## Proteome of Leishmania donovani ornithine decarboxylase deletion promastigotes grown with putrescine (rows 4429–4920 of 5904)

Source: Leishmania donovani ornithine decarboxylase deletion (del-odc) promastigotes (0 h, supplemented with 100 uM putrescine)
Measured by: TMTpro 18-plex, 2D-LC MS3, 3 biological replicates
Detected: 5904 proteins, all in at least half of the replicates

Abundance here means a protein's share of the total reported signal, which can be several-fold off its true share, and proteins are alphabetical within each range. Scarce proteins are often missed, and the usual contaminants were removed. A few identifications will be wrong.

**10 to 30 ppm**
LDBPK_010120 – Uncharacterized protein
LDBPK_010280 – Pseudouridylate synthase-like protein
LDBPK_051110 – RRM domain-containing protein
LDBPK_061200 – Uncharacterized protein
LDBPK_070095 – Thymidylate_kin domain-containing protein
LDBPK_080400 – Uncharacterized protein
LDBPK_090501 – Mon2_C domain-containing protein
LDBPK_090840 – Uncharacterized protein
LDBPK_130630 – Calcium-activated chloride channel, putative
LDBPK_140810 – Uncharacterized protein
LDBPK_150210 – Uncharacterized protein
LDBPK_150410 – Pseudouridine synthase RsuA/RluA-like domain-containing protein
LDBPK_150480 – Hypothetical_protein_conserved
LDBPK_150830 – Uncharacterized protein
LDBPK_151410 – Actin-related protein 3, putative arp3
LDBPK_161620 – Timeless N-terminal domain-containing protein
LDBPK_180250 – Uncharacterized protein
LDBPK_180960 – GPI mannosyltransferase 2
LDBPK_181060 – DnaJ domain family protein
LDBPK_190480 – Uncharacterized protein
LDBPK_190670 – U3 snoRNA-associated protein UTP11, putative
LDBPK_200800 – Tubulin-tyrosine ligase, putative
LDBPK_210460 – Ubiquitin carboxyl-terminal hydrolase
LDBPK_212000 – EF-hand domain-containing protein
LDBPK_231370 – Centrosomal protein of 162 kDa
LDBPK_231660 – Ran-binding protein, putative
LDBPK_240690 – Myo-inositol/proton symporter (MIT)
LDBPK_240990 – Uncharacterized protein
LDBPK_241200 – Uncharacterized protein
LDBPK_241220 – Uncharacterized protein
LDBPK_241260 – PHD domain-containing protein
LDBPK_241610 – AP complex subunit sigma
LDBPK_242210 – Uncharacterized protein
LDBPK_251270 – zinc_ribbon_16 domain-containing protein
LDBPK_251400 – Uncharacterized protein
LDBPK_252420 – Uncharacterized protein
LDBPK_260320 – Mitotic cyclin, putative
LDBPK_260740 – Uncharacterized protein
LDBPK_270350 – MP44, putative
LDBPK_270380 – Uncharacterized protein
LDBPK_271490 – Uncharacterized protein
LDBPK_271850 – Uncharacterized protein
LDBPK_280010 – Uncharacterized protein
LDBPK_281060 – Uncharacterized protein
LDBPK_291650 – Uncharacterized protein
LDBPK_292280 – tRNA-uridine aminocarboxypropyltransferase
LDBPK_300690 – 40S ribosomal protein S30
LDBPK_300960 – Uncharacterized protein
LDBPK_301690 – Uncharacterized protein
LDBPK_302270 – Phospholipid-transporting ATPase
LDBPK_302840 – Fas-binding factor 1 C-terminal domain-containing protein
LDBPK_302850 – GTPase activator-like protein
LDBPK_303040 – Lsm5p, putative
LDBPK_303340 – Uncharacterized protein
LDBPK_310510 – Cyclic nucleotide-binding domain containing protein, putative
LDBPK_311080 – Uncharacterized protein
LDBPK_311550 – Uncharacterized protein
LDBPK_321170 – Mitochondrial carrier protein, putative
LDBPK_321820 – Zinc finger protein 2, putative
LDBPK_322360 – Complex1_LYR_dom domain-containing protein
LDBPK_322910 – Uncharacterized protein
LDBPK_323580 – tRNA pseudouridine synthase D (TruD) family protein
LDBPK_331000 – Guanine nucleotide-binding protein subunit beta-like protein
LDBPK_331180 – Uncharacterized protein
LDBPK_340620 – LisH domain-containing protein
LDBPK_340930 – Uncharacterized protein
LDBPK_341390 – Uncharacterized protein
LDBPK_342300 – WD domain, G-beta repeat family protein
LDBPK_343270 – Uncharacterized protein
LDBPK_350260 – GTP-ase activating protein, putative
LDBPK_350340 – Uncharacterized protein
LDBPK_351590 – Uncharacterized protein
LDBPK_353450 – Uncharacterized protein
LDBPK_353690 – Uncharacterized protein
LDBPK_354740 – Katanin, putative
LDBPK_355060 – Diacylglycerol kinase
LDBPK_355220 – GDP-Man:Man(3)GlcNAc(2)-PP-Dol alpha-1,2-mannosyltransferase
LDBPK_360150 – Uncharacterized protein
LDBPK_361510 – Uncharacterized protein
LDBPK_363800 – Uncharacterized protein
LDBPK_363860 – Calmodulin, putative
LDBPK_364200 – Uncharacterized protein
LDBPK_364960 – Rab-GAP TBC domain-containing protein
LDBPK_365480 – Uncharacterized protein

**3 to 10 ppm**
LDBPK_010140 – Par3_HAL_N_term domain-containing protein
LDBPK_010290 – COX assembly mitochondrial protein
LDBPK_010750 – C2 domain-containing protein
LDBPK_010820 – C2H2-type domain-containing protein
LDBPK_010830 – Calcium/potassium channel (CAKC), putative
LDBPK_020140 – Phosphoglycan beta 1,3 galactosyltransferase
LDBPK_020200 – Phosphoglycan beta 1,3 galactosyltransferase
LDBPK_020320 – Uncharacterized protein
LDBPK_020580 – Uncharacterized protein
LDBPK_020650 – DNA-directed RNA polymerase III subunit RPC3
LDBPK_030480 – Phosphate transporter
LDBPK_030720 – Cytochrome c oxidase copper chaperone, putative
LDBPK_030760 – Serine/threonine-protein kinase, putative
LDBPK_030830 – Uncharacterized protein
LDBPK_030850 – Uncharacterized protein
LDBPK_040330 – ADP-ribosylation factor, putative
LDBPK_040380 – Anaphase promoting complex, subunit 10-like protein
LDBPK_040470 – ADP-ribosylation factor, putative
LDBPK_040780 – Heat shock protein, putative
LDBPK_040910 – Uncharacterized protein
LDBPK_041160 – Uncharacterized protein
LDBPK_050330 – DNA replication licensing factor, putative
LDBPK_050590 – ATP-dependent RNA helicase, putative
LDBPK_050770 – Uncharacterized protein
LDBPK_051210 – Surface antigen-like protein
LDBPK_060160 – HD domain-containing protein
LDBPK_060880 – Uncharacterized protein
LDBPK_060920 – Uncharacterized protein
LDBPK_061030 – Uncharacterized protein
LDBPK_061040 – Uncharacterized protein
LDBPK_061120 – TNase-like domain-containing protein
LDBPK_061360 – CLN3 family protein
LDBPK_071070 – Vacuolar membrane-associated protein Iml1 N-terminal domain-containing protein
LDBPK_071230 – Lipoate-protein ligase-like
LDBPK_080530 – non-specific serine/threonine protein kinase
LDBPK_080740 – Tuzin, putative
LDBPK_081050 – Suppressive immunomodulating factor, putative
LDBPK_081160 – Hypothetical_protein_conserved
LDBPK_090250 – Kinesin, putative
LDBPK_090300 – CHASE domain-containing protein
LDBPK_090330 – DNA photolyase, putative
LDBPK_090410 – G10 protein
LDBPK_090440 – Uncharacterized protein
LDBPK_090450 – Protein kinase, putative
LDBPK_090600 – TYR_PHOSPHATASE_2 domain-containing protein
LDBPK_090930 – Histone h1-like protein
LDBPK_091190 – Mitochondrial import inner membrane translocase subunit TIM22
LDBPK_091360 – PPPDE domain-containing protein
LDBPK_091450 – Uncharacterized protein
LDBPK_100040 – Thymidylate kinase-like protein
LDBPK_100390 – Folate/biopterin transporter, putative
LDBPK_100600 – Uncharacterized protein
LDBPK_100950 – Uncharacterized protein
LDBPK_101300 – Uncharacterized protein
LDBPK_101440 – Phosphate transporter
LDBPK_101460 – Fatty acid desaturase, putative
LDBPK_110160 – Exocyst complex component EXOC6/Sec15 N-terminal domain-containing protein
LDBPK_110460 – Uncharacterized protein
LDBPK_110720 – Uncharacterized protein
LDBPK_110980 – HIT-type domain-containing protein
LDBPK_111210 – ATP-binding cassette protein subfamily A, member 2, putative
LDBPK_120050 – SER_THR_PHOSPHATASE domain-containing protein
LDBPK_120070r – Uncharacterized protein
LDBPK_120250 – SAC3_GANP domain-containing protein
LDBPK_120265 – Uncharacterized protein
LDBPK_120275 – Myotubularin phosphatase domain-containing protein
LDBPK_120450 – Uncharacterized protein
LDBPK_120590 – PriCT_2 domain-containing protein
LDBPK_120680 – Uncharacterized protein
LDBPK_120750 – Uncharacterized protein
LDBPK_130050 – Ribonuclease
LDBPK_130380 – Histidine phosphatase (Branch 1) family protein
LDBPK_130680 – Cytoplasmic tRNA 2-thiolation protein 2
LDBPK_130750 – Uncharacterized protein
LDBPK_130790 – Uncharacterized protein
LDBPK_130800 – Leucine Rich repeat, putative
LDBPK_131290 – Uncharacterized protein
LDBPK_140230 – Sec5 domain-containing protein
LDBPK_140430 – C2H2-type domain-containing protein
LDBPK_140630 – Uncharacterized protein
LDBPK_140650 – Elongation of fatty acids protein
LDBPK_141020 – RNA editing 3' terminal uridylyl transferase 1
LDBPK_141080 – Uncharacterized protein
LDBPK_141340 – Uncharacterized protein
LDBPK_150030 – ATP diphosphohydrolase
LDBPK_150120 – Mitochondrial carrier protein, putative
LDBPK_150350 – Ecotin, putative
LDBPK_150360 – Ecotin, putative
LDBPK_150520 – Katanin-like protein
LDBPK_150680 – Uncharacterized protein
LDBPK_151220 – DnaJ domain/DnaJ central domain containing protein, putative
LDBPK_151570 – Uncharacterized protein
LDBPK_151580 – Uncharacterized protein
LDBPK_151620 – Uncharacterized protein
LDBPK_151650 – Uncharacterized protein
LDBPK_160180 – Integral membrane protein
LDBPK_160610 – Histone H3, putative
LDBPK_160700 – LysM domain-containing protein
LDBPK_160850 – Metallopeptidase, putative
LDBPK_160860 – Uncharacterized protein
LDBPK_161000 – Protein kinase, putative
LDBPK_161140 – Uncharacterized protein
LDBPK_161160 – Uncharacterized protein
LDBPK_161310 – Uncharacterized protein
LDBPK_161670 – Uncharacterized protein
LDBPK_170070 – Mitogen-activated protein kinase kinase 3, putative
LDBPK_170350 – Sm domain-containing protein
LDBPK_170590 – Uncharacterized protein
LDBPK_170630 – Uncharacterized protein
LDBPK_170790 – Uncharacterized protein
LDBPK_170820 – Uncharacterized protein
LDBPK_170930 – DBR1 domain-containing protein
LDBPK_171100 – Amidase family protein
LDBPK_171130 – Uncharacterized protein
LDBPK_171370 – Uncharacterized protein
LDBPK_180110 – Uncharacterized protein
LDBPK_180260 – Uncharacterized protein
LDBPK_181180 – Uncharacterized protein
LDBPK_181390 – Uncharacterized protein
LDBPK_181610 – Uncharacterized protein
LDBPK_181670 – Uncharacterized protein
LDBPK_190060 – SH3 domain-containing protein
LDBPK_190270 – Sarcoplasmic reticulum glycoprotein, putative
LDBPK_190380 – PDZ domain-containing protein
LDBPK_190470 – Nuclear cap binding complex subunit CBP30
LDBPK_190690 – Kinesin, putative
LDBPK_190910 – Dynein light chain
LDBPK_191490 – Oxidoreductase-like protein
LDBPK_200080 – MRG domain-containing protein
LDBPK_200210 – Uncharacterized protein
LDBPK_200330 – Uncharacterized protein
LDBPK_200400 – Sugar (And other) transporter/Major Facilitator Superfamily, putative
LDBPK_200740 – DUF775 domain-containing protein
LDBPK_200910 – RNA editing complex protein MP90, putative
LDBPK_201090 – Uncharacterized protein
LDBPK_201190 – Endo-1,4-beta-xylanase z-like protein
LDBPK_201360 – Uncharacterized protein
LDBPK_201770 – Hypothetical_protein_conserved
LDBPK_210080 – Syntaxin, putative
LDBPK_210220 – Uncharacterized protein
LDBPK_210520 – Uncharacterized protein
LDBPK_211110 – C-CAP/cofactor C-like domain-containing protein
LDBPK_211620 – Uncharacterized protein
LDBPK_211690 – Methyltransferase-like protein
LDBPK_211750 – Uncharacterized protein
LDBPK_211950 – Uncharacterized protein
LDBPK_220250 – EF-hand domain-containing protein
LDBPK_220320 – Uncharacterized protein
LDBPK_220510 – Uncharacterized protein
LDBPK_220630 – Protein kinase, putative
LDBPK_220640 – EngB-type G domain-containing protein
LDBPK_220790 – Uncharacterized protein
LDBPK_221190 – Protein arginine methyltransferase NDUFAF7
LDBPK_221250 – Uncharacterized protein
LDBPK_221500 – cobW domain-containing protein
LDBPK_230140 – Cyclophilin type peptidyl-prolyl cis-trans isomerase, putative
LDBPK_230150 – V-type proton ATPase proteolipid subunit
LDBPK_230170 – Uncharacterized protein
LDBPK_230280 – Protein YIPF
LDBPK_230540 – Uncharacterized protein
LDBPK_230590 – EF-hand domain-containing protein
LDBPK_230650 – Uncharacterized protein
LDBPK_230690 – Metallo-beta-lactamase family protein-like protein
LDBPK_230870 – Uncharacterized protein
LDBPK_230910 – G domain-containing protein
LDBPK_231040 – Uncharacterized protein
LDBPK_231280 – HIT domain-containing protein
LDBPK_231420 – Uncharacterized protein
LDBPK_231510 – Uncharacterized protein
LDBPK_231550 – Uncharacterized protein
LDBPK_240200 – Transcription elongation factor, putative
LDBPK_240390 – Uncharacterized protein
LDBPK_240510 – Uncharacterized protein
LDBPK_240770 – DNA repair and recombination protein RAD54, putative
LDBPK_240810 – Uncharacterized protein
LDBPK_241060 – Uncharacterized protein
LDBPK_241090 – Trafficking protein particle complex subunit 10
LDBPK_241390 – Uncharacterized protein
LDBPK_241400 – High-temperature-induced dauer-formation family protein
LDBPK_241480 – Uncharacterized protein
LDBPK_241520 – Uncharacterized protein
LDBPK_241530 – Guanine nucleotide-binding protein subunit beta-like protein
LDBPK_241620 – Uncharacterized protein
LDBPK_241730 – SpoU_methylase domain-containing protein
LDBPK_241770 – Uncharacterized protein
LDBPK_242180 – Uncharacterized protein
LDBPK_242370 – General transcription and DNA repair factor IIH helicase subunit XPD
LDBPK_242420 – Uncharacterized protein
LDBPK_250150 – Uncharacterized protein
LDBPK_250210 – Mitochondrial carrier protein, putative
LDBPK_250380 – Fcf2 domain-containing protein
LDBPK_250400 – Uncharacterized protein
LDBPK_250580 – Uncharacterized protein
LDBPK_250660 – C2H2-type domain-containing protein
LDBPK_250710 – Uncharacterized protein
LDBPK_250790 – Uncharacterized protein
LDBPK_250840 – Uncharacterized protein
LDBPK_251000 – EF-hand domain-containing protein
LDBPK_251560 – SAM_MT_RSMB_NOP domain-containing protein
LDBPK_251570 – Uncharacterized protein
LDBPK_251970 – Proteasome assembly chaperone 3
LDBPK_252010 – Uncharacterized protein
LDBPK_252440 – VPS9 domain-containing protein
LDBPK_260340 – Vps52 / Sac2 family protein
LDBPK_260390 – Fe2OG dioxygenase domain-containing protein
LDBPK_260510 – Uncharacterized protein
LDBPK_260730 – RRM domain-containing protein
LDBPK_260750 – RRM domain-containing protein
LDBPK_260880 – Uncharacterized protein
LDBPK_261430 – Uncharacterized protein
LDBPK_262020 – Uncharacterized protein
LDBPK_262120 – Uncharacterized protein
LDBPK_262500 – CDP-diacylglycerol--inositol 3-phosphatidyltransferase
LDBPK_270180 – Uncharacterized protein
LDBPK_270400 – Autophagy-related protein 9
LDBPK_270440 – Uncharacterized protein
LDBPK_270750 – Phosphatidylinositol (3,5) kinase, putative
LDBPK_270780 – Uncharacterized protein
LDBPK_270890 – Uncharacterized protein
LDBPK_270990 – Uncharacterized protein
LDBPK_271250 – Uncharacterized protein
LDBPK_271310 – Uncharacterized protein
LDBPK_271320 – Uncharacterized protein
LDBPK_271390 – Uncharacterized protein
LDBPK_271440 – GNAT acetyltransferase family protein
LDBPK_271780 – Uncharacterized protein
LDBPK_272080 – Uncharacterized protein
LDBPK_272230 – Uncharacterized protein
LDBPK_272290 – Sucrose-6-phosphate hydrolase
LDBPK_272360 – Aldo-keto reductase-like protein
LDBPK_272440 – Tubulin-tyrosine ligase-like protein
LDBPK_280030 – Origin recognition complex subunit 1
LDBPK_280060 – Uncharacterized protein
LDBPK_280080 – Uncharacterized protein
LDBPK_280160 – RNA binding protein, putative
LDBPK_280170 – Phopshatase, putative
LDBPK_280200 – Aminotransferase class V domain-containing protein
LDBPK_280510 – Uncharacterized protein
LDBPK_280690 – Protein transport protein Sec13, putative
LDBPK_280830 – Uncharacterized protein
LDBPK_281090 – REH2 DRSM domain-containing protein
LDBPK_281300 – Copine i-like protein
LDBPK_281380 – J domain-containing protein
LDBPK_281400 – Uncharacterized protein
LDBPK_281510 – Amastin-like protein
LDBPK_281580 – ATPase, putative
LDBPK_281880 – Guanine nucleotide-binding protein subunit beta-like protein
LDBPK_281910 – ATPase-like protein
LDBPK_282010 – Palmitoyltransferase
LDBPK_282090 – Elongation factor G2-like protein
LDBPK_282440 – Histone acetyltransferase
LDBPK_282490 – Uncharacterized protein
LDBPK_282660 – MRP protein-like protein
LDBPK_282680 – Uncharacterized protein
LDBPK_282840 – Molybdenum cofactor biosynthesis protein, putative
LDBPK_282920 – Uncharacterized protein
LDBPK_283190 – Uncharacterized protein
LDBPK_290340 – Arf-GAP domain-containing protein
LDBPK_290420 – Uncharacterized protein
LDBPK_290970 – Uncharacterized protein
LDBPK_290980 – Uncharacterized protein
LDBPK_291040 – Transmembrane protein
LDBPK_291410 – Uncharacterized protein
LDBPK_291770 – Zn-finger domain protein, putative
LDBPK_291790 – Thioredoxin domain-containing protein
LDBPK_291830 – MORN repeat family protein
LDBPK_291970 – PIH1_CS domain-containing protein
LDBPK_292030 – Uncharacterized protein
LDBPK_292070 – Protein farnesyltransferase alpha subunit, putative
LDBPK_292290 – Treble clef zinc finger domain-containing protein
LDBPK_292360 – Uncharacterized protein
LDBPK_292730 – Uncharacterized protein
LDBPK_292850 – Actin-like protein, putative
LDBPK_300140 – Protein YIPF
LDBPK_300190 – Uncharacterized protein
LDBPK_300260 – Zn finger protein, putative
LDBPK_300300 – Uncharacterized protein
LDBPK_300500 – Uncharacterized protein
LDBPK_300790 – Uncharacterized protein
LDBPK_300910 – 50S ribosome-binding GTPase family protein
LDBPK_301380 – Uncharacterized protein
LDBPK_301390 – ATP-binding cassette protein subfamily H, member 3, putative
LDBPK_301650 – Uncharacterized protein
LDBPK_301990 – Anaphase-promoting complex subunit 1
LDBPK_302230 – DUF155 domain-containing protein
LDBPK_302310 – Uncharacterized protein
LDBPK_302580 – Uncharacterized protein
LDBPK_302970 – Phosphoinositide phospholipase C
LDBPK_303220 – RRM domain-containing protein
LDBPK_310400 – Uncharacterized protein
LDBPK_310430 – Calpain-like cysteine peptidase, putative
LDBPK_310540 – tRNA:m(4)X modification enzyme TRM13
LDBPK_310630 – Uncharacterized protein
LDBPK_310860 – Triacylglycerol lipase-like protein
LDBPK_311850 – Amino acid permease
LDBPK_312100 – Uncharacterized protein
LDBPK_312330 – Aminopeptidase, putative
LDBPK_312400 – 3,2-trans-enoyl-CoA isomerase, mitochondrial, putative
LDBPK_312580 – Adrenodoxin-like protein
LDBPK_312620 – Ig-like domain-containing protein
LDBPK_312870 – Uncharacterized protein
LDBPK_320040 – C3H1-type domain-containing protein
LDBPK_320190 – Uncharacterized protein
LDBPK_320290 – Uncharacterized protein
LDBPK_320490 – Rtf2 RING-finger containing protein, putative
LDBPK_320570 – Uncharacterized protein
LDBPK_320630 – Uncharacterized protein
LDBPK_320880 – Uncharacterized protein
LDBPK_320910 – TFIIH basal transcription factor subunit
LDBPK_320950 – Uncharacterized protein
LDBPK_321200 – Kinetoplast polyadenylation/uridylation factor 2
LDBPK_321360 – Peptide deformylase
LDBPK_321780 – Uncharacterized protein
LDBPK_322000 – Uncharacterized protein
LDBPK_322170 – Uncharacterized protein
LDBPK_322230 – Uncharacterized protein
LDBPK_322460 – Uncharacterized protein
LDBPK_322660 – Uncharacterized protein
LDBPK_322780 – Cystathionine beta-lyase, putative
LDBPK_323020 – Uncharacterized protein
LDBPK_323700 – Uncharacterized protein
LDBPK_323800 – Uncharacterized protein
LDBPK_323840 – Uncharacterized protein
LDBPK_324000 – Uncharacterized protein
LDBPK_331500 – Guanine nucleotide-binding protein subunit beta-like protein
LDBPK_331670 – Uncharacterized protein
LDBPK_332170 – Protein HGH1 homolog
LDBPK_332250 – Uncharacterized protein
LDBPK_333070 – Uncharacterized protein
LDBPK_333120 – Uncharacterized protein
LDBPK_333410 – ABC transporter family-like protein
LDBPK_340040 – J domain-containing protein
LDBPK_340490 – Guanine nucleotide-binding protein subunit beta-like protein
LDBPK_340590 – Translation factor GUF1 homolog, mitochondrial
LDBPK_340660 – Leucine Rich repeat family protein
LDBPK_341210 – Uncharacterized protein
LDBPK_341230 – Uncharacterized protein
LDBPK_341420 – Uncharacterized protein
LDBPK_341540 – C2CD3 N-terminal C2 domain-containing protein
LDBPK_341560 – Uncharacterized protein
LDBPK_341750 – Pyroglutamyl-peptidase I (PGP), putative
LDBPK_342100 – AP complex subunit sigma
LDBPK_342210 – Uncharacterized protein
LDBPK_342420 – Adaptor complex subunit medium chain 3, putative
LDBPK_342790 – Uncharacterized protein
LDBPK_342830 – Uncharacterized protein
LDBPK_342930 – Uncharacterized protein
LDBPK_342990 – Uncharacterized protein
LDBPK_343060 – UBP-type domain-containing protein
LDBPK_343150 – Uncharacterized protein
LDBPK_343510 – Uncharacterized protein
LDBPK_343830 – Peptidase family C78, putative
LDBPK_343850 – Transmembrane protein
LDBPK_344050 – Uncharacterized protein
LDBPK_350040 – Phosphoinositide phospholipase C
LDBPK_350480 – Protein kinase domain family protein
LDBPK_350570 – Guanine nucleotide-binding protein subunit beta-like protein
LDBPK_350900 – Hypothetical_protein_conserved
LDBPK_350950 – Transmembrane protein
LDBPK_351080 – Uncharacterized protein
LDBPK_351400 – Uncharacterized protein
LDBPK_351640 – Uncharacterized protein
LDBPK_351950 – Ribosomal protein L32-like protein
LDBPK_352770 – Uncharacterized protein
LDBPK_353090 – NADH dehydrogenase [ubiquinone] 1 alpha subcomplex subunit 12
LDBPK_353320 – Uncharacterized protein
LDBPK_353460 – Uncharacterized protein
LDBPK_353500 – DNA-repair protein, putative
LDBPK_353680 – Membrane transporter protein, putative
LDBPK_353720 – NADH dehydrogenase [ubiquinone] 1 beta subcomplex subunit 7
LDBPK_353800 – CULLIN_2 domain-containing protein
LDBPK_354130 – Uncharacterized protein
LDBPK_354390 – Uncharacterized protein
LDBPK_354670 – Uncharacterized protein
LDBPK_355340 – Uncharacterized protein
LDBPK_360120 – Uncharacterized protein
LDBPK_360130 – mRNA (guanine-N(7))-methyltransferase
LDBPK_360250 – Peptidylprolyl isomerase
LDBPK_360320 – NUDIX hydrolase protein, conserved
LDBPK_360710 – Uncharacterized protein
LDBPK_360830 – Uncharacterized protein
LDBPK_361130 – Ribosomal protein L24, putative
LDBPK_361410 – Adenylate kinase, putative
LDBPK_361540 – Hypothetical_protein_conserved
LDBPK_362090 – Serine/threonine protein phosphatase 2B catalytic subunit A2, putative
LDBPK_362190 – TPR repeat family protein
LDBPK_362320 – Uncharacterized protein
LDBPK_362410 – Uncharacterized protein
LDBPK_363190 – Pre-mRNA branch site protein p14, putative
LDBPK_363230 – Lipoyl(octanoyl) transferase
LDBPK_363260 – Uncharacterized protein
LDBPK_363330 – ATP pyrophosphate-lyase
LDBPK_363460 – Uncharacterized protein
LDBPK_364300 – Glycosyl hydrolase-like protein
LDBPK_364310 – Uncharacterized protein
LDBPK_364690 – Chaperone protein DNAj, putative
LDBPK_364700 – Amino acid transporter, putative
LDBPK_365130 – Uncharacterized protein
LDBPK_365420 – Helicase, putative
LDBPK_365510 – HEAT repeat family protein
LDBPK_365530 – Protein kinase domain family protein
LDBPK_365710 – Uncharacterized protein
LDBPK_366060 – Uncharacterized protein
LDBPK_366120 – A44l protein-like protein
LDBPK_366330 – Rab-like GTPase activating protein, putative
LDBPK_366540 – Glucose transporter, lmgt3
LDBPK_366670 – Methylenetetrahydrofolate reductase (NAD(P)H)
LDBPK_367050 – Uncharacterized protein